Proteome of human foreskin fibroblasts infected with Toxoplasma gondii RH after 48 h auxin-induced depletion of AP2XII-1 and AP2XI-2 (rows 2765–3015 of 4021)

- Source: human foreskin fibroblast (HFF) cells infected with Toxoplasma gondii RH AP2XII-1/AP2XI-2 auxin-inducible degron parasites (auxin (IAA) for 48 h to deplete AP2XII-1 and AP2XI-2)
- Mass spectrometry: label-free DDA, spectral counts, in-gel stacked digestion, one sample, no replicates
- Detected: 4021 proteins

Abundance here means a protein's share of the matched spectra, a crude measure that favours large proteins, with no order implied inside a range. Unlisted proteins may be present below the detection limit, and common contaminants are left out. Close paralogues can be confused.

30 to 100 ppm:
- ACIN1, Apoptotic chromatin condensation inducer in the nucleus from Homo sapiens
- ACTL6A, Actin-like protein 6A from Homo sapiens
- AHSA1, Activator of 90 kDa heat shock protein ATPase homolog 1 from Homo sapiens
- AP3M1, AP-3 complex subunit mu-1 from Homo sapiens
- ARPC3, Actin-related protein 2/3 complex subunit 3 from Homo sapiens
- ASCC3, Activating signal cointegrator 1 complex subunit 3 from Homo sapiens
- ATP5MG, ATP synthase F(0) complex subunit g, mitochondrial from Homo sapiens
- ATP6V1H, V-type proton ATPase subunit H from Homo sapiens
- BCS1L, Mitochondrial chaperone BCS1 from Homo sapiens
- BLVRA, Biliverdin reductase A from Homo sapiens
- BN1205_001680, Caltractin, putative from Toxoplasma gondii
- BN1205_003090, Alveolin domain containing intermediate filament IMC12 from Toxoplasma gondii
- BN1205_004760, RbAp46 from Toxoplasma gondii
- BN1205_006500, DNA-directed DNA polymerase from Toxoplasma gondii
- BN1205_007120, Putative transmembrane protein from Toxoplasma gondii
- BN1205_007620, Thioredoxin-like protein from Toxoplasma gondii
- BN1205_007910, Putative transmembrane protein from Toxoplasma gondii
- BN1205_008830, Alternative splicing type 3 and, putative from Toxoplasma gondii
- BN1205_009440, SAC3/GANP family protein from Toxoplasma gondii
- BN1205_010170, Uncharacterized protein from Toxoplasma gondii
- BN1205_011230, Putative ubiquinol-cytochrome c reductase hinge protein from Toxoplasma gondii
- BN1205_011265, SRS16E from Toxoplasma gondii
- BN1205_013610, type I protein arginine methyltransferase from Toxoplasma gondii
- BN1205_013650, Putative transmembrane protein from Toxoplasma gondii
- BN1205_014020, Chitinase class I, putative from Toxoplasma gondii
- BN1205_017020, NAD(+) synthase (glutamine-hydrolyzing) from Toxoplasma gondii
- BN1205_017280, Synaptobrevin family protein from Toxoplasma gondii
- BN1205_017360, RAP domain-containing protein from Toxoplasma gondii
- BN1205_017660, AP complex subunit sigma from Toxoplasma gondii
- BN1205_018150, Adenylate cyclase, putative from Toxoplasma gondii
- BN1205_019710, Heat shock protein HSLV, putative from Toxoplasma gondii
- BN1205_020430, SRS30C from Toxoplasma gondii
- BN1205_020880, Uncharacterized protein from Toxoplasma gondii
- BN1205_021350, CobW/P47K family domain-containing protein from Toxoplasma gondii
- BN1205_021800, DNA-directed RNA polymerases I, II, and III subunit RPABC3 from Toxoplasma gondii
- BN1205_022060, SRS29C from Toxoplasma gondii
- BN1205_022240, Xaa-Pro dipeptidase from Toxoplasma gondii
- BN1205_023620, Uncharacterized protein from Toxoplasma gondii
- BN1205_024190, DNA-directed RNA polymerase II RPB4 from Toxoplasma gondii
- BN1205_024540, Exosome complex exonuclease, putative from Toxoplasma gondii
- BN1205_024670, Putative transmembrane protein from Toxoplasma gondii
- BN1205_029010, SUSA family from Toxoplasma gondii
- BN1205_029060, Putative SWI2/SNF2 Brahma from Toxoplasma gondii
- BN1205_029240, Tetratricopeptide repeat-containing protein from Toxoplasma gondii
- BN1205_029380, Uncharacterized protein from Toxoplasma gondii
- BN1205_030190, Uncharacterized protein from Toxoplasma gondii
- BN1205_030380, SNARE protein from Toxoplasma gondii
- BN1205_030880, Protease prsW family protein from Toxoplasma gondii
- BN1205_032070, Transmembrane 9 superfamily member from Toxoplasma gondii
- BN1205_032080, RNA recognition motif-containing protein from Toxoplasma gondii
- BN1205_032660, S1/P1 nuclease from Toxoplasma gondii
- BN1205_032990, CHCH domain-containing protein from Toxoplasma gondii
- BN1205_033250, SRS20C from Toxoplasma gondii
- BN1205_033845, Uncharacterized protein from Toxoplasma gondii
- BN1205_035210, Uncharacterized protein from Toxoplasma gondii
- BN1205_037780, Putative thioredoxin from Toxoplasma gondii
- BN1205_037890, Putative apicomplexan specific protein from Toxoplasma gondii
- BN1205_038190, Uncharacterized protein from Toxoplasma gondii
- BN1205_038620, Histone H2B from Toxoplasma gondii
- BN1205_040200, Putative rRNA methyltransferase from Toxoplasma gondii
- BN1205_040360, MORN repeat-containing protein from Toxoplasma gondii
- BN1205_040720, GTP-binding protein, putative from Toxoplasma gondii
- BN1205_041430, Putative transmembrane protein from Toxoplasma gondii
- BN1205_046200, ATP-dependent RNA helicase, putative from Toxoplasma gondii
- BN1205_046505, FHA domain-containing protein from Toxoplasma gondii
- BN1205_046770, ATPase, AAA family protein from Toxoplasma gondii
- BN1205_049460, Ribosome biogenesis protein NOP53 from Toxoplasma gondii
- BN1205_049470, 3-hydroxyisobutyrate dehydrogenase from Toxoplasma gondii
- BN1205_050700, Purine nucleoside phosphorylase from Toxoplasma gondii
- BN1205_050920, Proteasome non-ATPase 26S subunit from Toxoplasma gondii
- BN1205_053950, Uncharacterized protein from Toxoplasma gondii
- BN1205_053980, U6 snRNA-associated Sm-like protein LSm2 from Toxoplasma gondii
- BN1205_055350, Cytochrome b5 family heme/steroid binding domain-containing protein from Toxoplasma gondii
- BN1205_056145, GPI-anchor transamidase, putative from Toxoplasma gondii
- BN1205_056960, Transporter, major facilitator family domain containing protein from Toxoplasma gondii
- BN1205_057860, Sel1 repeat-containing protein from Toxoplasma gondii
- BN1205_057880, Putative methyltransferase from Toxoplasma gondii
- BN1205_058220, Alpha-galactosidase from Toxoplasma gondii
- BN1205_058470, Hypoxanthine phosphoribosyltransferase from Toxoplasma gondii
- BN1205_058740, cAMP-dependent protein kinase from Toxoplasma gondii
- BN1205_060200, Putative transmembrane protein from Toxoplasma gondii
- BN1205_060270, Uncharacterized protein from Toxoplasma gondii
- BN1205_062640, Uncharacterized protein from Toxoplasma gondii
- BN1205_063940, Uncharacterized protein from Toxoplasma gondii
- BN1205_064900, Conserved oligomeric Golgi complex subunit 6 from Toxoplasma gondii
- BN1205_065040, CPSF A subunit region protein from Toxoplasma gondii
- BN1205_065730, AMP-binding enzyme from Toxoplasma gondii
- BN1205_066610, Uncharacterized protein from Toxoplasma gondii
- BN1205_066710, Membrane protein, putative from Toxoplasma gondii
- BN1205_066980, Transmembrane domain-containing protein from Toxoplasma gondii
- BN1205_068000, Eukaryotic translation initiation factor 3 subunit J from Toxoplasma gondii
- BN1205_068470, Putative IWS1 transcription factor from Toxoplasma gondii
- BN1205_069070, CCDC25 protein from Toxoplasma gondii
- BN1205_069710, Putative transmembrane protein from Toxoplasma gondii
- BN1205_070630, Ankyrin repeat domain-containing protein from Toxoplasma gondii
- BN1205_071000, Mismatch repair protein, putative from Toxoplasma gondii
- BN1205_071030, D-aminoacyl-tRNA deacylase from Toxoplasma gondii
- BN1205_071430, Thrombospondin type 1 domain-containing protein from Toxoplasma gondii
- BN1205_071970, Histone lysine methyltransferase, SET, putative from Toxoplasma gondii
- BN1205_072000, Eukaryotic translation initiation factor 4C from Toxoplasma gondii
- BN1205_074020, AtPH1 family protein from Toxoplasma gondii
- BN1205_075470, Cell differentiation protein Rcd1, putative from Toxoplasma gondii
- BN1205_075520, Peptidyl-prolyl cis-trans isomerase from Toxoplasma gondii
- BN1205_075630, Vacuolar protein sorting-associated protein 52 homolog, related from Toxoplasma gondii
- BN1205_076110, Rhoptry neck protein RON1 from Toxoplasma gondii
- BN1205_076730, Actin-like family protein ARP6, putative from Toxoplasma gondii
- BN1205_080190, SNF2 family N-terminal domain-containing protein from Toxoplasma gondii
- BN1205_080359, SUSA family from Toxoplasma gondii
- BN1205_081580, Cyclin, putative from Toxoplasma gondii
- BN1205_081850, Virulent strain associated lipoprotein from Toxoplasma gondii
- BN1205_081940, Uncharacterized protein from Toxoplasma gondii
- BN1205_082990, Glutamic acid-rich protein, putative from Toxoplasma gondii
- BN1205_084640, RNA recognition motif-containing protein from Toxoplasma gondii
- BN1205_085790, Protein phosphatase 2C domain-containing protein from Toxoplasma gondii
- BN1205_087280, Chloride channel, nucleotide-sensitive, 1A,putative from Toxoplasma gondii
- BN1205_089140, CRAL/TRIO domain protein from Toxoplasma gondii
- BN1205_091480, non-specific serine/threonine protein kinase from Toxoplasma gondii
- BN1205_091880, Phosphomannomutase from Toxoplasma gondii
- BN1205_093380, AT hook motif-containing protein from Toxoplasma gondii
- BN1205_095690, FUN14 family domain-containing protein from Toxoplasma gondii
- BN1205_099220, Uncharacterized protein from Toxoplasma gondii
- BN1205_101620, 1,4-alpha-glucan branching enzyme from Toxoplasma gondii
- BN1205_101770, Cullin family protein from Toxoplasma gondii
- BN1205_103360, Bcs1 protein, putative from Toxoplasma gondii
- BN1205_103473, Acetyltransferase domain-containing protein from Toxoplasma gondii
- BN1205_103740, Activator of 90 kDa heat shock protein ATPase homolog 1 from Toxoplasma gondii
- BN1205_104030, 60S ribosomal protein L24, putative from Toxoplasma gondii
- BN1205_105290, LSM3, U6 small nuclear RNA associated isoform 2 family protein from Toxoplasma gondii
- BN1205_105900, WD domain, G-beta repeat-containing protein from Toxoplasma gondii
- BN1205_106330, Putative pre-mRNA branch site protein p14 from Toxoplasma gondii
- BN1205_107860, Cytochrome c oxidase subunit 6B from Toxoplasma gondii
- BN1205_108810, DNA-directed RNA polymerase I RPAC1 from Toxoplasma gondii
- CD59, CD59 glycoprotein from Homo sapiens
- CD63, CD63 antigen from Homo sapiens
- CNN1, Calponin-1 from Homo sapiens
- COL15A1, Collagen alpha-1(XV) chain from Homo sapiens
- COMMD9, COMM domain-containing protein 9 from Homo sapiens
- COPG2, Coatomer subunit gamma-2 from Homo sapiens
- CPSF7, Cleavage and polyadenylation specificity factor subunit 7 from Homo sapiens
- CSTB, Cystatin-B from Homo sapiens
- CUL1, Cullin-1 from Homo sapiens
- CUL2, Cullin-2 from Homo sapiens
- DARS2, Aspartate--tRNA ligase, mitochondrial from Homo sapiens
- DDX19A, ATP-dependent RNA helicase DDX19A from Homo sapiens
- DHX30, ATP-dependent RNA helicase DHX30 from Homo sapiens
- DIABLO, Diablo IAP-binding mitochondrial protein from Homo sapiens
- DRG1, Developmentally-regulated GTP-binding protein 1 from Homo sapiens
- EDC4, Enhancer of mRNA-decapping protein 4 from Homo sapiens
- EEF1A2, Elongation factor 1-alpha 2 from Homo sapiens
- EIF2A, Eukaryotic translation initiation factor 2A from Homo sapiens
- EIF2B4, Translation initiation factor eIF2B subunit delta from Homo sapiens
- EIF3I, Eukaryotic translation initiation factor 3 subunit I from Homo sapiens
- ENG, Endoglin from Homo sapiens
- EOGT, EGF domain-specific O-linked N-acetylglucosamine transferase from Homo sapiens
- ETFB, Electron transfer flavoprotein subunit beta from Homo sapiens
- EXOC2, Exocyst complex component 2 from Homo sapiens
- FAHD2A, Oxaloacetate tautomerase FAHD2A, mitochondrial from Homo sapiens
- FDPS, Farnesyl pyrophosphate synthase from Homo sapiens
- FNDC3A, Fibronectin type-III domain-containing protein 3A from Homo sapiens
- FNTA, Protein farnesyltransferase/geranylgeranyltransferase type-1 subunit alpha from Homo sapiens
- GAA, Lysosomal alpha-glucosidase from Homo sapiens
- GATD3, Glutamine amidotransferase-like class 1 domain-containing protein 3, mitochondrial from Homo sapiens
- GFM1, Elongation factor G, mitochondrial from Homo sapiens
- GLB1, Beta-galactosidase from Homo sapiens
- GOLGB1, Golgin subfamily B member 1 from Homo sapiens
- GPC1, Glypican-1 from Homo sapiens
- GSTM3, Glutathione S-transferase Mu 3 from Homo sapiens
- IL6, Interleukin-6 from Homo sapiens
- INTS3, Integrator complex subunit 3 from Homo sapiens
- ISOC2, Isochorismatase domain-containing protein 2 from Homo sapiens
- LNPEP, Leucyl-cystinyl aminopeptidase from Homo sapiens
- LPCAT1, Lysophosphatidylcholine acyltransferase 1 from Homo sapiens
- LRRC15, Leucine-rich repeat-containing protein 15 from Homo sapiens
- LRRC8C, Volume-regulated anion channel subunit LRRC8C from Homo sapiens
- LRRFIP1, Leucine-rich repeat flightless-interacting protein 1 from Homo sapiens
- MAVS, Mitochondrial antiviral-signaling protein from Homo sapiens
- MCM6, DNA replication licensing factor MCM6 from Homo sapiens
- MGST3, Glutathione S-transferase 3, mitochondrial from Homo sapiens
- MIA3, Transport and Golgi organization protein 1 homolog from Homo sapiens
- MPDU1, Mannose-P-dolichol utilization defect 1 protein from Homo sapiens
- MRPS9, Small ribosomal subunit protein uS9m from Homo sapiens
- MSH2, DNA mismatch repair protein Msh2 from Homo sapiens
- MTAP, S-methyl-5'-thioadenosine phosphorylase from Homo sapiens
- NAGA, Alpha-N-acetylgalactosaminidase from Homo sapiens
- NFKB2, Nuclear factor NF-kappa-B p100 subunit from Homo sapiens
- NIBAN1, Protein Niban 1 from Homo sapiens
- NIPSNAP3A, Protein NipSnap homolog 3A from Homo sapiens
- NIT2, Omega-amidase NIT2 from Homo sapiens
- NLN, Neurolysin, mitochondrial from Homo sapiens
- NT5DC2, 5'-nucleotidase domain-containing protein 2 from Homo sapiens
- PAK2, Serine/threonine-protein kinase PAK 2 from Homo sapiens
- PBXIP1, Pre-B-cell leukemia transcription factor-interacting protein 1 from Homo sapiens
- PI4KA, Phosphatidylinositol 4-kinase alpha from Homo sapiens
- PIEZO1, Piezo-type mechanosensitive ion channel component 1 from Homo sapiens
- PNP, Purine nucleoside phosphorylase from Homo sapiens
- PPIC, Peptidyl-prolyl cis-trans isomerase C from Homo sapiens
- PREB, Guanine nucleotide-exchange factor SEC12 from Homo sapiens
- PRKAG1, 5'-AMP-activated protein kinase subunit gamma-1 from Homo sapiens
- PSIP1, PC4 and SFRS1-interacting protein from Homo sapiens
- PSMD14, 26S proteasome non-ATPase regulatory subunit 14 from Homo sapiens
- PSPC1, Paraspeckle component 1 from Homo sapiens
- PTRH2, Peptidyl-tRNA hydrolase 2, mitochondrial from Homo sapiens
- RAB23, Ras-related protein Rab-23 from Homo sapiens
- RECK, Reversion-inducing cysteine-rich protein with Kazal motifs from Homo sapiens
- RER1, Protein RER1 from Homo sapiens
- RPL36, Large ribosomal subunit protein eL36 from Homo sapiens
- RPS23, Small ribosomal subunit protein uS12 from Homo sapiens
- RPS27A, Ubiquitin-ribosomal protein eS31 fusion protein from Homo sapiens
- RRM1, Ribonucleoside-diphosphate reductase large subunit from Homo sapiens
- SEPTIN10, Septin-10 from Homo sapiens
- SGCD, Delta-sarcoglycan from Homo sapiens
- SLC30A7, Zinc transporter 7 from Homo sapiens
- SNRPD1, Small nuclear ribonucleoprotein Sm D1 from Homo sapiens
- SNRPD2, Small nuclear ribonucleoprotein Sm D2 from Homo sapiens
- SOD1, Superoxide dismutase [Cu-Zn] from Homo sapiens
- STIM1, Stromal interaction molecule 1 from Homo sapiens
- STRN, Striatin from Homo sapiens
- STX4, Syntaxin-4 from Homo sapiens
- STX5, Syntaxin-5 from Homo sapiens
- STX7, Syntaxin-7 from Homo sapiens
- STXBP3, Syntaxin-binding protein 3 from Homo sapiens
- SUCLG1, Succinate--CoA ligase [ADP/GDP-forming] subunit alpha, mitochondrial from Homo sapiens
- TBRG4, FAST kinase domain-containing protein 4 from Homo sapiens
- TGVEG_202820, Ubiquitin-conjugating enzyme subfamily protein from Toxoplasma gondii
- TGVEG_202830, Elicitor-responsive protein from Toxoplasma gondii
- TGVEG_209010, Elongation factor Ts, mitochondrial from Toxoplasma gondii
- TGVEG_226450, Transmembrane protein from Toxoplasma gondii
- TGVEG_228150, Uncharacterized protein from Toxoplasma gondii
- TGVEG_229640, Uncharacterized protein from Toxoplasma gondii
- TGVEG_269700, protein-serine/threonine phosphatase from Toxoplasma gondii
- TGVEG_269710, TFIIS N-terminal domain-containing protein from Toxoplasma gondii
- TGVEG_287980, FHA domain-containing protein from Toxoplasma gondii
- TGVEG_289000, Uncharacterized protein from Toxoplasma gondii
- TGVEG_310290, Regulator of chromosome condensation (RCC1) repeat-containing protein from Toxoplasma gondii
- TGVEG_315380, SAG-related sequence SRS53B from Toxoplasma gondii
- TMEM109, Voltage-gated monoatomic cation channel TMEM109 from Homo sapiens
- TMX1, Thioredoxin-related transmembrane protein 1 from Homo sapiens
- TNS3, Tensin-3 from Homo sapiens
- TPD52L2, Tumor protein D54 from Homo sapiens
- U2SURP, U2 snRNP-associated SURP motif-containing protein from Homo sapiens
- UBA2, SUMO-activating enzyme subunit 2 from Homo sapiens
- UBE2N, Ubiquitin-conjugating enzyme E2 N from Homo sapiens
- UBTF, Nucleolar transcription factor 1 from Homo sapiens
- UFSP2, Ufm1-specific protease 2 from Homo sapiens
- VAMP3, Vesicle-associated membrane protein 3 from Homo sapiens
- VPS4B, Vacuolar protein sorting-associated protein 4B from Homo sapiens
- WDR26, WD repeat-containing protein 26 from Homo sapiens
- WLS, Protein wntless homolog from Homo sapiens
- WNT5A, Protein Wnt-5a from Homo sapiens
- YIF1A, Protein YIF1A from Homo sapiens
- ZC3HAV1, Zinc finger CCCH-type antiviral protein 1 from Homo sapiens